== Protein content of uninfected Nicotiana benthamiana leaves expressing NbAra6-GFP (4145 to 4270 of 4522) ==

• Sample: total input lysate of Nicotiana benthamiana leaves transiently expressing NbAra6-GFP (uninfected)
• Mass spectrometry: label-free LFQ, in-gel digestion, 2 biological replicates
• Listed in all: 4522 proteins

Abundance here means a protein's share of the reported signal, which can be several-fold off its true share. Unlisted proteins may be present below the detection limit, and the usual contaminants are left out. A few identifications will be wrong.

gene_or_accession	protein_name	share (ppm)
NbD052233.1	succinate-semialdehyde dehydrogenase, mitochondrial-like isoform X2 (XP_016470574.1)	1.6
NbD030553.1	DNA-directed RNA polymerases II and V subunit 8A-like (XP_016445971.1)	1.6
NbE05065809.1	alpha-glucan phosphorylase, H isozyme (XP_016501666.1)	1.6
NbD019973.1	linoleate 13S-lipoxygenase 2-1, chloroplastic-like (XP_019239420.1)	1.6
NbD042993.1	NAP1-related protein 2-like (XP_009760227.1)	1.6
NbE03054987.1	HIPL1 protein-like isoform X1 (XP_009631991.1)	1.6
NbD018726.1	protein EXORDIUM-like 3 (XP_009767056.1)	1.6
NbE44071133.1	probable acyl-activating enzyme 17, peroxisomal (XP_019265962.1)	1.6
NbD025556.1	probable prefoldin subunit 3 (XP_019223393.1)	1.6
NbD025759.1	syntaxin-43-like isoform X1 (XP_016433795.1)	1.6
NbD006447.1	protein FLX-like 3 (XP_019238213.1)	1.6
NbD000630.1	pentatricopeptide repeat-containing protein At4g35850, mitochondrial (XP_019223637.1)	1.6
NbD017972.1	glutamyl-tRNA(Gln) amidotransferase subunit A, chloroplastic/mitochondrial, partial (XP_009800995.1)	1.6
NbD002148.1	uncharacterized protein LOC104249949 (XP_009804785.1)	1.6
NbE03056374.1	serine/threonine-protein phosphatase 6 regulatory subunit 3-like isoform X3 (XP_009795038.1)	1.6
NbD041660.1	CDPK-related kinase 4-like isoform X1 (XP_019237156.1)	1.6
NbE03055354.1	inositol-3-phosphate synthase (XP_016440786.1)	1.6
NbE05064636.1	probable phosphoribosylformylglycinamidine synthase, chloroplastic/mitochondrial (XP_016439977.1)	1.6
NbD035943.1	NADH dehydrogenase [ubiquinone] iron-sulfur protein 8, mitochondrial-like (XP_019254197.1)	1.6
NbD016013.1	uncharacterized aarF domain-containing protein kinase At1g71810, chloroplastic-like isoform X1 (XP_016502946.1)	1.6
NbD052708.1	probable carboxylesterase 2 (XP_019237506.1)	1.6
NbE05064493.1	WD-40 repeat-containing protein MSI4-like (XP_009804577.1)	1.5
NbD036180.1	signal recognition particle 43 kDa protein, chloroplastic (XP_009765219.1)	1.5
NbE05065323.1	TBCC domain-containing protein 1-like (XP_009629687.1)	1.5
NbD002534.1	RNA-binding protein BRN1-like (XP_019248266.1)	1.5
NbD007564.1	ADP-ribosylation factor-like protein 2 (XP_019260066.1)	1.5
NbD005902.1	threonine dehydratase biosynthetic-like (XP_019250776.1)	1.5
NbD001801.1	superoxide dismutase	1.5
NbE44069227.1	glyoxylate/hydroxypyruvate reductase HPR3-like (XP_009776118.1)	1.5
NbE03056590.1	GDSL esterase/lipase CPRD49-like (XP_019250343.1)	1.5
NbD050207.1	uncharacterized protein LOC109243947 (XP_019266509.1)	1.5
NbD037949.1	40S ribosomal protein S5 (XP_019243300.1)	1.5
NbD009408.1	uncharacterized protein LOC107816208 isoform X2 (XP_016497389.1)	1.5
NbE05064976.1	lysine--tRNA ligase-like (XP_019252087.1)	1.5
NbD003268.1	lactoylglutathione lyase-like (XP_016467833.1)	1.5
NbD018149.1	calmodulin-binding protein 60 B-like (XP_016483839.1)	1.5
NbD050035.1	uncharacterized protein LOC109240687 (XP_019262899.1)	1.5
NbD013061.1	haloacid dehalogenase-like hydrolase domain-containing protein Sgpp (XP_019227803.1)	1.5
NbE05066991.1	ABC transporter I family member 11, chloroplastic-like isoform X1 (XP_019228631.1)	1.5
NbE05065385.1	DDT domain-containing protein DDB_G0282237 (XP_009762600.1)	1.5
NbD048681.1	protein NUCLEAR FUSION DEFECTIVE 2-like (XP_016448056.1)	1.5
NbD007078.1	uncharacterized protein LOC104114123 isoform X2 (XP_018632476.1)	1.5
NbD015921.1	chaperonin CPN60-like 2, mitochondrial (XP_019231672.1)	1.5
NbD001012.1	vacuolar protein sorting-associated protein 28 homolog 2-like (XP_019249651.1)	1.5
NbE03060212.1	alcohol dehydrogenase-like 7 (XP_016492702.1)	1.5
NbD041411.1	reticulon-like protein B11 (XP_016497983.1)	1.5
NbE03061612.1	ferredoxin--NADP reductase, root-type isozyme, chloroplastic-like (XP_016476660.1)	1.5
NbD028345.1	Partial, multiprotein-bridging factor 1b-like (XP_016500202.1)	1.5
NbD001153.1	probable plastid-lipid-associated protein 13, chloroplastic (XP_019245838.1)	1.5
NbD011606.1	peroxidase 12-like (XP_016494631.1)	1.5
NbD011572.1	serine/threonine-protein kinase SAPK1 isoform X1 (XP_009761966.1)	1.5
NbD027564.1	uncharacterized aarF domain-containing protein kinase At1g79600, chloroplastic (XP_019235348.1)	1.5
NbD045602.1	AP-1 complex subunit mu-2 (XP_016498043.1)	1.5
NbE44072485.1	uncharacterized protein LOC109223657 (XP_019243594.1)	1.5
NbE44073834.1	protein BTR1-like isoform X1 (XP_016467788.1)	1.5
NbE03055336.1	splicing factor U2af large subunit A-like isoform X4 (XP_009804083.1)	1.5
NbD031286.1	probable solanesyl-diphosphate synthase 3, chloroplastic (XP_019266456.1)	1.5
NbD043691.1	sorting nexin 1 (XP_009764236.1)	1.5
NbE03055419.1	GDP-mannose 4,6 dehydratase 2 (XP_019232713.1)	1.5
NbD025253.1	probable calcium-binding protein CML50 (XP_019226120.1)	1.5
NbD018443.1	pyrophosphate-energized vacuolar membrane proton pump-like (XP_016489079.1)	1.4
NbD037886.1	biotin carboxylase 1, chloroplastic (XP_016509191.1)	1.4
NbD001038.1	L-arabinokinase (XP_019240465.1)	1.4
NbD040143.1	calcium-dependent protein kinase SK5-like (XP_016441187.1)	1.4
NbD018180.1	autophagy-related protein 3-like (XP_016456265.1)	1.4
NbD052122.1	uncharacterized protein At4g15545 (XP_019245602.1)	1.4
NbD024829.1	BTB/POZ domain-containing protein At5g67385-like (XP_016473538.1)	1.4
NbD045985.1	Partial, 5-oxoprolinase-like (XP_016482820.1)	1.4
NbD004669.1	glycerophosphodiester phosphodiesterase GDPD6-like isoform X4 (XP_016509417.1)	1.4
NbD025174.1	methionine aminopeptidase 2B-like (XP_016471672.1)	1.4
NbD030156.2	adaptin ear-binding coat-associated protein 1-like isoform X2 (XP_016493129.1)	1.4
NbD033992.1	protein DCL, chloroplastic (XP_009791824.1)	1.4
NbD003955.1	lysM domain receptor-like kinase 4 (XP_009762994.1)	1.4
NbD044139.1	serine/threonine protein phosphatase 2A 55 kDa regulatory subunit B beta isoform isoform X1 (XP_019239553.1)	1.4
NbD039867.1	ultraviolet-B receptor UVR8-like (XP_016452184.1)	1.4
NbD029690.1	serrate RNA effector molecule isoform X1 (XP_019252012.1)	1.4
NbD026125.1	histone deacetylase 2 (XP_019228814.1)	1.4
NbD050476.1	SEC12-like protein 2 (XP_019250090.1)	1.4
NbD050602.1	uncharacterized protein LOC107790329 isoform X1 (XP_016467733.1)	1.4
NbE03057348.1	transmembrane protein 120 homolog (XP_019226060.1)	1.4
NbD045079.1	uncharacterized protein LOC109214211 (XP_019233654.1)	1.4
NbD026129.1	uncharacterized protein ycf36 (XP_019229274.1)	1.3
NbD034755.1	2-alkenal reductase (NADP( )-dependent) (XP_019245641.1)	1.3
NbD005382.1	uncharacterized protein LOC107793581 isoform X1 (XP_016471445.1)	1.3
NbD045563.1	arogenate dehydrogenase 1, chloroplastic-like isoform X1 (XP_016455919.1)	1.3
NbE03053449.1	leukotriene A-4 hydrolase homolog isoform X1 (XP_016451617.1)	1.3
NbE03059408.1	protein CROWDED NUCLEI 1-like (XP_016454460.1)	1.3
NbD004853.1	vesicle-associated protein 1-2-like (XP_016441036.1)	1.3
NbD051400.1	uncharacterized protein LOC104219831 (XP_009768875.1)	1.3
NbD043366.1	ethanolamine-phosphate cytidylyltransferase (XP_019254847.1)	1.3
NbD012313.1	magnesium transporter MRS2-11, chloroplastic isoform X2 (XP_009630047.1)	1.3
NbD005526.1	golgin candidate 6 (XP_009763262.1)	1.3
NbD021724.1	asparagine--tRNA ligase, cytoplasmic 1-like (XP_019243182.1)	1.3
NbD027678.1	rRNA methyltransferase 1, mitochondrial (XP_019224051.1)	1.3
NbE03060692.1	GTP-binding protein OBGC, chloroplastic (XP_009770676.1)	1.3
NbD031005.1	2-isopropylmalate synthase B (XP_019233665.1)	1.3
NbD027559.1	importin subunit beta-1 (XP_019251972.1)	1.3
NbD005908.1	ER membrane protein complex subunit 1-like (XP_019241525.1)	1.3
NbD050298.1	la protein 1-like (XP_016460493.1)	1.3
NbD033375.1	phenylalanine ammonia-lyase (XP_019254749.1)	1.3
NbD039149.1	probable bifunctional methylthioribulose-1-phosphate dehydratase/enolase-phosphatase E1 1 (XP_016459410.1)	1.3
NbE05062933.1	acetyl-CoA carboxylase 1-like isoform X1 (XP_009799608.1)	1.3
NbD046303.1	hydroxymethylglutaryl-CoA synthase-like (XP_016452845.1)	1.3
NbE05063697.1	calmodulin-binding transcription activator 5 isoform X1 (XP_019234190.1)	1.3
NbD045846.1	Partial, uncharacterized protein LOC109215593 (XP_019235239.1)	1.2
NbE05064583.1	probable histone H2B.1 (XP_019247623.1)	1.2
NbD048692.1	protoporphyrinogen oxidase, mitochondrial (XP_009792272.1)	1.2
NbD004179.1	isocitrate dehydrogenase	1.2
NbD016706.1	pentatricopeptide repeat-containing protein At1g80270, mitochondrial-like (XP_019262239.1)	1.2
NbE44070850.1	ribonuclease II, chloroplastic/mitochondrial isoform X3 (XP_009758864.1)	1.2
NbD010380.1	protein STRUBBELIG-RECEPTOR FAMILY 6 (XP_009614011.1)	1.2
NbD011919.1	protein transport protein SEC23-like (XP_019267755.1)	1.2
NbD022087.1	ATP-citrate synthase alpha chain protein 2 (XP_019232133.1)	1.2
NbD050898.1	peptidyl-tRNA hydrolase, mitochondrial-like (XP_016500832.1)	1.2
NbD031161.1	actin-related protein 2/3 complex subunit 3 (XP_016458974.1)	1.2
NbD035584.1	peroxisome biogenesis protein 22-like (XP_016436454.1)	1.2
NbD036362.1	putative late blight resistance protein homolog R1A-3 (XP_009622812.1)	1.2
NbD044402.1	uncharacterized protein LOC109241252 (XP_019263521.1)	1.2
NbD039156.1	L-ascorbate peroxidase 3, peroxisomal-like (XP_019227193.1)	1.2
NbD031057.1	monothiol glutaredoxin-S17-like (XP_016506969.1)	1.2
NbD007418.1	cold-inducible RNA-binding protein (XP_009622205.1)	1.2
NbD029693.1	molybdopterin biosynthesis protein CNX1-like (XP_016493503.1)	1.2
NbD002094.1	bifunctional riboflavin biosynthesis protein RIBA 1, chloroplastic-like (XP_016467131.1)	1.2
NbD022369.1	peroxisome biogenesis protein 22-like (XP_019248088.1)	1.2
NbE03059528.1	serine/arginine-rich-splicing factor SR34-like isoform X1 (XP_019235191.1)	1.2
NbD014505.1	NAD-dependent malic enzyme 62 kDa isoform, mitochondrial (XP_019250038.1)	1.2